Os01g0944700 Endo-1,3-beta-glucanase, Oryza sativa

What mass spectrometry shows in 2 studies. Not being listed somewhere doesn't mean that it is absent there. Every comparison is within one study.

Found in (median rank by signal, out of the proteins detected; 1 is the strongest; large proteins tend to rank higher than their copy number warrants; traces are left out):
  seed	#890 of 6000 (1 study)

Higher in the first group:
  150 mM NaCl (12 h) vs untreated [leaves of two-week-old hydroponically grown rice plants]: 1.8× (n=3)

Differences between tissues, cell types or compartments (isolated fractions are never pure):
  seed vs leaf [Oryza sativa]: 3.3× lower (n=3)